Proteins detected in 10 ng of Arabidopsis thaliana rosette leaf tryptic peptides before and after SP2 clean-up (1 to 266 of 1066)

Rosette leaves of four-week-old, soil-grown Arabidopsis thaliana Columbia-0 plants were ground in liquid nitrogen. The proteins were extracted in SDS buffer and digested with trypsin on a filter (FASP). Portions of 10 ng of the resulting peptides were deliberately spiked with the detergent SDS or with polyethylene glycol (PEG), then cleaned up on carboxylate-coated magnetic beads (SP2) before data-independent LC-MS/MS. This page pools the untreated control digest with the cleaned-up samples, so it reflects the leaf proteome seen at very low peptide input rather than any single clean-up condition.

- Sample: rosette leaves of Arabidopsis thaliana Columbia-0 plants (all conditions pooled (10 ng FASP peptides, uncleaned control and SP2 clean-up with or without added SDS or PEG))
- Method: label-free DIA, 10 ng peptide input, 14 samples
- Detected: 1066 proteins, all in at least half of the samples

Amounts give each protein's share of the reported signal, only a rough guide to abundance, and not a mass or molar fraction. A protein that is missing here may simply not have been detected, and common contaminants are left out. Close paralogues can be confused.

gene name	description	amount (ppm)
rbcL	Ribulose bisphosphate carboxylase large chain	72000
RBCS-1A	Ribulose bisphosphate carboxylase small subunit 1A, chloroplastic	21000
RBCS-1B	Ribulose bisphosphate carboxylase small subunit 1B, chloroplastic	18000
PSBP1	Oxygen-evolving enhancer protein 2-1, chloroplastic	7400
LHCB5	Chlorophyll a-b binding protein CP26, chloroplastic	7000
atpA	ATP synthase subunit alpha, chloroplastic	7000
BCA1	Beta carbonic anhydrase 1, chloroplastic	6600
LHCB4.1	Chlorophyll a-b binding protein CP29.1, chloroplastic	5400
RCA	Ribulose bisphosphate carboxylase/oxygenase activase, chloroplastic	5400
PSBO1/PSBO2	Oxygen-evolving enhancer protein 1-1, chloroplastic	5400
psbE	Cytochrome b559 subunit alpha	5100
PSAL	Photosystem I reaction center subunit XI, chloroplastic	4700
psaB	Photosystem I P700 chlorophyll a apoprotein A2	4300
psbC	Photosystem II CP43 reaction center protein	4200
atpB	ATP synthase subunit beta, chloroplastic	4000
PSAF	Photosystem I reaction center subunit III, chloroplastic	3900
psbD	Photosystem II D2 protein	3800
psaD1/PSAD2	Photosystem I reaction center subunit II-1, chloroplastic	3600
psaA	Photosystem I P700 chlorophyll a apoprotein A1	3200
A1/A3/A4/…	Elongation factor 1-alpha 1	3100
FBA1	Fructose-bisphosphate aldolase 1, chloroplastic	2700
PSAE1	Photosystem I reaction center subunit IV A, chloroplastic	2600
GAPA1	Glyceraldehyde-3-phosphate dehydrogenase GAPA1, chloroplastic	2600
PSAN	Photosystem I reaction center subunit N, chloroplastic	2600
GAPB	Glyceraldehyde-3-phosphate dehydrogenase GAPB, chloroplastic	2600
TKL-1	Transketolase-1, chloroplastic	2600
FBA2	Fructose-bisphosphate aldolase 2, chloroplastic	2500
petB	Cytochrome b6	2500
PGK1	Phosphoglycerate kinase 1, chloroplastic	2400
At2g10940	At2g10940/F15K19.1	2300
OEP6	At3g63160	2300
petA	Cytochrome f	2300
psbB	Photosystem II CP47 reaction center protein	2200
RPL12A/RPL12C	Large ribosomal subunit protein bL12cz	2200
PSBS	Photosystem II 22 kDa protein, chloroplastic	2200
PSBO2	Oxygen-evolving enhancer protein 1-2, chloroplastic	2100
BCA2	Beta carbonic anhydrase 2, chloroplastic	2000
LHCB6	Chlorophyll a-b binding protein, chloroplastic	2000
LHCB1.3	Chlorophyll a-b binding protein 1, chloroplastic	2000
psbA	Photosystem II protein D1	1900
LTP1	Non-specific lipid-transfer protein 1	1900
At3g55800	Sedoheptulose-1,7-bisphosphatase, chloroplastic	1900
GLO1/GLO2	Glycolate oxidase 1	1900
PSAG	Photosystem I reaction center subunit V, chloroplastic	1900
GAPC2	Glyceraldehyde-3-phosphate dehydrogenase GAPC2, cytosolic	1800
atpF	ATP synthase subunit b, chloroplastic	1700
At1g56190/PGK1	Phosphoglycerate kinase 2, chloroplastic	1700
ATPC1	ATP synthase gamma chain 1, chloroplastic	1600
At1g13930	Nodulin-related protein 2	1500
CYP20-3	Peptidyl-prolyl cis-trans isomerase CYP20-3, chloroplastic	1500
PSBQ1	Oxygen-evolving enhancer protein 3-1, chloroplastic	1500
TUFA	Elongation factor Tu, chloroplastic	1500
TPT	Triose phosphate/phosphate translocator TPT, chloroplastic	1500
PSBQ2	Oxygen-evolving enhancer protein 3-2, chloroplastic	1500
GLN2	Glutamine synthetase, chloroplastic/mitochondrial	1400
ATPD	ATP synthase subunit delta, chloroplastic	1400
LHCA4	Chlorophyll a-b binding protein 4, chloroplastic	1300
INO80	Chromatin-remodeling ATPase INO80	1300
PDE334	AT4g32260/F10M6_100	1300
CP29B	RNA-binding protein CP29B, chloroplastic	1200
ACT7	Actin-7	1200
GGAT1	Glutamate--glyoxylate aminotransferase 1	1200
COR15A	Protein COLD-REGULATED 15A, chloroplastic	1100
GAPA2	Glyceraldehyde-3-phosphate dehydrogenase GAPA2, chloroplastic	1100
AGT1	Serine--glyoxylate aminotransferase	1100
CPN20	20 kDa chaperonin, chloroplastic	1100
MDH1	Malate dehydrogenase 1, cytoplasmic	1000
GDCST	Aminomethyltransferase, mitochondrial	1000
CP31A	31 kDa ribonucleoprotein, chloroplastic	1000
HSP70-7/HSP70-6	Heat shock 70 kDa protein 7, chloroplastic	980
BAS1/At5g06290	2-Cys peroxiredoxin BAS1, chloroplastic	980
GLDP1	Glycine dehydrogenase (decarboxylating) 1, mitochondrial	970
LHCB4.2	Chlorophyll a-b binding protein CP29.2, chloroplastic	960
CTIMC	Triosephosphate isomerase, cytosolic	950
CPN60B3/CPN60B1/CPN60B2	Chaperonin 60 subunit beta 3, chloroplastic	950
PMDH2	Malate dehydrogenase 2, peroxisomal	920
AAC1	ADP,ATP carrier protein 1, mitochondrial	900
CSP41B	Chloroplast stem-loop binding protein of 41 kDa b, chloroplastic	890
HSP70-3/HSP70-1	Heat shock 70 kDa protein 3	860
RPS27AB/RPS27AC/RUB2/…	Ubiquitin-ribosomal protein eS31y fusion protein	860
MS1/MS2	5-methyltetrahydropteroyltriglutamate--homocysteine methyltransferase 1	860
RBG7	Glycine-rich RNA-binding protein 7	840
petC	Cytochrome b6-f complex iron-sulfur subunit, chloroplastic	830
GLO2	Glycolate oxidase 2	830
LFNR2	Ferredoxin--NADP reductase, leaf isozyme 2, chloroplastic	810
PRXQ	Peroxiredoxin Q, chloroplastic	800
psbH	Photosystem II reaction center protein H	790
CPN60A1	Chaperonin 60 subunit alpha 1, chloroplastic	770
atpE	ATP synthase epsilon chain, chloroplastic	760
TGG1	Myrosinase 1	740
CURT1A	Protein CURVATURE THYLAKOID 1A, chloroplastic	730
LHCA3	Photosystem I chlorophyll a/b-binding protein 3-1, chloroplastic	720
AVP1	Pyrophosphate-energized vacuolar membrane proton pump 1	710
CAT2	Catalase-2	700
psaC	Photosystem I iron-sulfur center	700
CLPC1/CLPC2	Chaperone protein ClpC1, chloroplastic	700
LOS1	Elongation factor 2	700
SHM1	Serine hydroxymethyltransferase 1, mitochondrial	690
RPS14C/RPS14B/RPS14A	Small ribosomal subunit protein uS11x	690
RPS3AB/RPS3AA	Small ribosomal subunit protein eS1y	690
GLU1	Ferredoxin-dependent glutamate synthase 1, chloroplastic/mitochondrial	670
ELF5A-2	Eukaryotic translation initiation factor 5A-2	670
RPL9B	Large ribosomal subunit protein uL6z/uL6y	660
F13I12.120	Thylakoid soluble phosphoprotein	660
RPI3	Probable ribose-5-phosphate isomerase 3, chloroplastic	660
TUBA2/TUBA5/TUBA6/…	Tubulin alpha-2 chain	640
GLDP2/GLDP1	Glycine dehydrogenase (decarboxylating) 2, mitochondrial	620
GSTF9	Glutathione S-transferase F9	620
SAHH1	Adenosylhomocysteinase 1	610
GRF10	14-3-3-like protein GF14 epsilon	610
RBG8	Glycine-rich RNA-binding protein 8	580
rps18	Small ribosomal subunit protein bS18c	580
PORB	Protochlorophyllide reductase B, chloroplastic	580
At5g22880	Histone H2B.10	570
PRXIIE	Peroxiredoxin-2E, chloroplastic	570
RPS17	Small ribosomal subunit protein uS17c	570
PIP2-1	Aquaporin PIP2-1	560
RPS4B/RPS4D/RPS4A	Small ribosomal subunit protein eS4y	560
RPL11	Large ribosomal subunit protein uL11c	560
RPL7B	Large ribosomal subunit protein uL30y	560
rpl14	Large ribosomal subunit protein uL14c	550
LFNR1	Ferredoxin--NADP reductase, leaf isozyme 1, chloroplastic	540
PSB27-1	Photosystem II repair protein PSB27-H1, chloroplastic	540
STR4	Rhodanese-like domain-containing protein 4, chloroplastic	530
At3g15360	Thioredoxin M4, chloroplastic	530
COR15B	Protein COLD-REGULATED 15B, chloroplastic	530
CAS	Calcium sensing receptor, chloroplastic	520
CFBP1	Fructose-1,6-bisphosphatase 1, chloroplastic	520
ESM1	GDSL esterase/lipase ESM1	520
KIN2	Stress-induced protein KIN2	520
rps3	Small ribosomal subunit protein uS3c	510
TCTP1	Translationally-controlled tumor protein 1	490
RPS26C	Small ribosomal subunit protein eS26x	490
RPS20A	Small ribosomal subunit protein uS10z/uS10x	480
LTP5	Non-specific lipid-transfer protein 5	480
RPS13A/RPS13B	Small ribosomal subunit protein uS15z	480
RAN1/RAN2/RAN3	GTP-binding nuclear protein Ran-1	480
RPS9B	Small ribosomal subunit protein uS4z	480
At1g54780	UPF0603 protein At1g54780, chloroplastic	470
CPN60B1/CPN60B2	Chaperonin 60 subunit beta 1, chloroplastic	460
RPL10A	Large ribosomal subunit protein uL16z	450
GER3	Germin-like protein subfamily 3 member 3	440
LPD1	Dihydrolipoyl dehydrogenase 1, mitochondrial	440
PTAC16	Protein PLASTID TRANSCRIPTIONALLY ACTIVE 16, chloroplastic	440
FBA8	Fructose-bisphosphate aldolase 8, cytosolic	430
RPS11A	Small ribosomal subunit protein uS17z	430
At1g07660	Histone H4	430
At1g03680	Thioredoxin M1, chloroplastic	420
RPSaA	Small ribosomal subunit protein uS2z	420
PETs	Polyprotein of EF-Ts, chloroplastic	420
HPR	Glycerate dehydrogenase HPR, peroxisomal	420
RPS19A	Small ribosomal subunit protein eS19z	410
RPS1	Small ribosomal subunit protein bS1c	410
FBA5	Fructose-bisphosphate aldolase 5, cytosolic	400
TRXM2	Thioredoxin M2, chloroplastic	400
LHCA1	Chlorophyll a-b binding protein 6, chloroplastic	400
RPL5	Large ribosomal subunit protein uL5c	390
rps4	Small ribosomal subunit protein uS4c	390
HSP70-6	Heat shock 70 kDa protein 6, chloroplastic	380
ARP1	Large ribosomal subunit protein uL3z	380
At1g09310	T31J12.3 protein	380
At3g58610	Ketol-acid reductoisomerase, chloroplastic	370
FTSH2/FTSH8	ATP-dependent zinc metalloprotease FTSH 2, chloroplastic	370
rps8	Small ribosomal subunit protein uS8c	370
RPL34A/RPL34B	Large ribosomal subunit protein eL34z	370
At5g65350	Histone H3-like 5	370
ANN1	Annexin D1	360
RPL15	Large ribosomal subunit protein uL15c	360
RPS9	Small ribosomal subunit protein uS9c	360
GRF6	14-3-3-like protein G-BOX factor 14 lambda	360
NDPK2	Nucleoside diphosphate kinase II, chloroplastic	360
RPL23A	Large ribosomal subunit protein uL14x/uL14z/uL14y	350
CURT1B	Protein CURVATURE THYLAKOID 1B, chloroplastic	350
HEMC	Porphobilinogen deaminase, chloroplastic	350
RPL10AA	Large ribosomal subunit protein uL1z	350
PGLP1A/PGLP1B	Phosphoglycolate phosphatase 1A, chloroplastic	350
RPL3A	Large ribosomal subunit protein uL3c	350
CP12-1	Calvin cycle protein CP12-1, chloroplastic	350
RPL24	Large ribosomal subunit protein uL24c	350
TUBA1	Tubulin alpha-1 chain	350
PSRP2	Small ribosomal subunit protein cS22	340
RPL18C	Large ribosomal subunit protein eL18x	340
LOX2	Lipoxygenase 2, chloroplastic	340
RPS5B	Small ribosomal subunit protein uS7y	330
CHLP	Geranylgeranyl diphosphate reductase, chloroplastic	330
ENO2	Bifunctional enolase 2/transcriptional activator	330
RPS15AA	Small ribosomal subunit protein uS8z/uS8w	320
H2AV/At2g38810	Histone H2A variant 1	320
At2g37660	Uncharacterized protein At2g37660, chloroplastic	320
RPP0C/RPP0B	Large ribosomal subunit protein uL10x	320
RPL9	Large ribosomal subunit protein bL9c	320
RPL22B	Large ribosomal subunit protein eL22z	310
FTSH1/FTSH5	ATP-dependent zinc metalloprotease FTSH 1, chloroplastic	310
ERD14	Dehydrin ERD14	310
MS2	5-methyltetrahydropteroyltriglutamate--homocysteine methyltransferase 2	310
NDPK3	Nucleoside diphosphate kinase III, chloroplastic/mitochondrial	310
HSP90-2	Heat shock protein 90-2	310
RBCS-2B/RBCS-3B	Ribulose bisphosphate carboxylase small subunit 2B, chloroplastic	310
At5g08670/At5g08690/At5g08680	ATP synthase subunit beta-1, mitochondrial	310
APS1	Glucose-1-phosphate adenylyltransferase small subunit, chloroplastic	300
RPL27C/RPL27B	Large ribosomal subunit protein eL27x	300
RIQ1	Wiskott-aldrich syndrome family protein, putative (DUF1118)	300
GSTF2	Glutathione S-transferase F2	300
RPS3C/RPS3B	Small ribosomal subunit protein uS3x	300
rps7-A	Small ribosomal subunit protein uS7cz/uS7cy	300
At1g32060	Phosphoribulokinase, chloroplastic	300
NDK1	Nucleoside diphosphate kinase 1	290
THF1	Protein THYLAKOID FORMATION 1, chloroplastic	290
At1g53240	Malate dehydrogenase 1, mitochondrial	290
TL29	Thylakoid lumenal 29 kDa protein, chloroplastic	280
MPPbeta	Probable mitochondrial-processing peptidase subunit beta, mitochondrial	280
PCAP1	Plasma membrane-associated cation-binding protein 1	280
PPL1	PsbP-like protein 1, chloroplastic	270
EIF4A1/TIF4A-2	Eukaryotic initiation factor 4A-1	270
NIT1	Nitrilase 1	260
TIM	Triosephosphate isomerase, chloroplastic	260
RPL5A	Large ribosomal subunit protein uL18z	260
RPL4	Large ribosomal subunit protein uL4c	260
RPL23AA/RPL23AB	Large ribosomal subunit protein uL23z	260
CSP41A	Chloroplast stem-loop binding protein of 41 kDa a, chloroplastic	260
VHA-A	V-type proton ATPase catalytic subunit A	260
RPS16C	Small ribosomal subunit protein uS9x	260
At5g47190	Large ribosomal subunit protein bL19cy	260
GLU2/GLU1	Ferredoxin-dependent glutamate synthase 2, chloroplastic	250
METK4	S-adenosylmethionine synthase 4	250
At3g08740	Elongation factor P (EF-P) family protein	250
FSD1	Superoxide dismutase [Fe] 1, chloroplastic	250
PSAD2	Photosystem I reaction center subunit II-2, chloroplastic	250
At3g52300	ATP synthase subunit d, mitochondrial	250
RPE	Ribulose-5-phosphate-3-epimerase, chloroplastic	250
TL17	Thylakoid lumenal 17.4 kDa protein, chloroplastic	250
FLA8	Fasciclin-like arabinogalactan protein 8	250
PSAE2	Photosystem I reaction center subunit IV B, chloroplastic	250
ENODL2	Early nodulin-like protein 2	240
CP33	RNA-binding protein CP33, chloroplastic	240
RRF	Ribosome-recycling factor, chloroplastic	240
CHLI1	Magnesium-chelatase subunit ChlI-1, chloroplastic	240
RPS20	Small ribosomal subunit protein bS20c	240
RPL21A	Large ribosomal subunit protein eL21z/eL21y	240
CPX1	Coproporphyrinogen-III oxidase 1, chloroplastic	240
TRX3	Thioredoxin H3	240
DGR2/At5g11420	Protein DUF642 L-GALACTONO-1,4-LACTONE-RESPONSIVE GENE 2	240
APX1	L-ascorbate peroxidase 1, cytosolic	230
CICDH	Cytosolic isocitrate dehydrogenase [NADP]	230
RPL13B	Large ribosomal subunit protein eL13z	230
RPL36C	Large ribosomal subunit protein eL36x	230
RPS17A/RPS17D/RPS17B/…	Small ribosomal subunit protein eS17z	230
PER34	Peroxidase 34	230
FTSH5	ATP-dependent zinc metalloprotease FTSH 5, chloroplastic	230
ADK2/ADK1	Adenosine kinase 2	230
RPL6A	Large ribosomal subunit protein eL6z	230
FIP	AT5g02160	230
RPL6	Large ribosomal subunit protein uL6c	230
GRF3	14-3-3-like protein GF14 psi	220
ACR11	ACT domain-containing protein ACR11	220
CYFBP	Fructose-1,6-bisphosphatase, cytosolic	220
PPA6	Soluble inorganic pyrophosphatase 6, chloroplastic	220
CPN10-2	10 kDa chaperonin 2, chloroplastic	220
At4g02530	Thylakoid lumenal 16.5 kDa protein, chloroplastic	220
PAP3	Probable plastid-lipid-associated protein 3, chloroplastic	220
RPL22C	Large ribosomal subunit protein eL22y	220
GSTU19	Glutathione S-transferase U19	220
ADH2	Alcohol dehydrogenase class-3	220
rps12-A	Small ribosomal subunit protein uS12cz/uS12cy	220
CRD1	Magnesium-protoporphyrin IX monomethyl ester [oxidative] cyclase, chloroplastic	220
FDH1	Formate dehydrogenase, chloroplastic/mitochondrial	220

The ranking is led by Rubisco: the plastid-encoded large chain and the small subunits RBCS-1A and RBCS-1B. Oxygen-evolving enhancer proteins, light-harvesting chlorophyll a-b binding proteins, photosystem I and II core subunits and the chloroplast ATP synthase come next, with Calvin cycle enzymes such as aldolase, GAPDH, transketolase and sedoheptulose-1,7-bisphosphatase. This is the expected make-up of a photosynthetic leaf, and at such a small input mainly the most abundant leaf proteins are quantified. The percentages are shares of the total signal, not absolute amounts, and the replicates are technical repeats of one pooled leaf digest, not independent plants.